## PF3D7_1038300 (Leucine-rich repeat protein) in Plasmodium falciparum

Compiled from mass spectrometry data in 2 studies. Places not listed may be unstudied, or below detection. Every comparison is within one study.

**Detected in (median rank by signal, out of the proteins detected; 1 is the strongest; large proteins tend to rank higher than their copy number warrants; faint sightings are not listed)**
stage V gametocytes; #1200 of 2300 (1 study)
cultured cells; #1700 of 4100 (1 study)

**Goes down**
Plasmodium falciparum IGP2 gametocytes in cultured human red blood cells | DPL deletion vs wild type, day 6 | 4.4x (n=4)
Plasmodium falciparum IGP2 gametocytes in cultured human red blood cells | DPL deletion vs wild type, day 9 | 5.3x (n=4)
Plasmodium falciparum IGP2 gametocytes in cultured human red blood cells | DPL deletion vs wild type, day 12 | 6.5x (n=4)